Oryza sativa Os03g0807500 protein (Os03g0807500) [C7J028]

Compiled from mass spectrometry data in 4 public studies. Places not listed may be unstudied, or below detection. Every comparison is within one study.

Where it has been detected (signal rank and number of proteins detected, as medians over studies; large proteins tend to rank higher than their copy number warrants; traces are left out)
• shoot (Oryza sativa with Rhizoctonia solani) | rank 2400 of 4300 (1 study)
• shoot | rank 2500 of 4300 (1 study)
• leaf | rank 4200 of 7800 (3 studies, 4200 to 6000)